# Plasmodium falciparum Uncharacterized protein (PF3D7_1358400)

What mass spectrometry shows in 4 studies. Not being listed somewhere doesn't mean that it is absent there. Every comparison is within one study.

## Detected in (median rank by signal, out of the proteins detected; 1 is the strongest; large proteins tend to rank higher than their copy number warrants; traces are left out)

• stage V gametocytes — no. 670 of 2300 (1 study)
• cultured cells — no. 1300 of 3800 (2 studies, 310 to 2300)
• gametocytes — no. 1800 of 4300 (1 study)

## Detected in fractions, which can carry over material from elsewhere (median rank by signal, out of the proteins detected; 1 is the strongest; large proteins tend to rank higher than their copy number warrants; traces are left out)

• gametocytes, 25-35% sucrose fraction — no. 40 of 1600 (1 study)
• gametocytes, 35-45% sucrose fraction — no. 170 of 1700 (1 study)
• gametocytes, 45-60% sucrose fraction — no. 350 of 1700 (1 study)

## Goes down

• GID1 knockout vs wild type, in Plasmodium falciparum parasites in cultured human red blood cells, whole cell lysate: 1.9× (n=5)
• GID2 knockout vs wild type, in Plasmodium falciparum parasites in cultured human red blood cells, whole cell lysate: 3.7× (n=5)
• GD1 knockout vs wild type, day 5, in Plasmodium falciparum gametocytes in cultured human red blood cells: 1.9× (n=5)